**Polyadenylate-binding protein (RHTO_07988), Rhodotorula toruloides**

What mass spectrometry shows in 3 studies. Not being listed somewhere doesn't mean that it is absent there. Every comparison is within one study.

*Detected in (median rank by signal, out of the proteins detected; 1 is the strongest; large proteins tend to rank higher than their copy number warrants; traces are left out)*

- cultured cells — #160 of 2800 (3 studies, 130 to 200)

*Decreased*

- 120 h stationary phase vs 48 h exponential phase, in Rhodotorula toruloides cells grown on xylose in batch bioreactors: 1.6x (n=3)
- 168 h late stationary phase vs 48 h exponential phase, in Rhodotorula toruloides cells grown on xylose in batch bioreactors: 1.5x (n=3)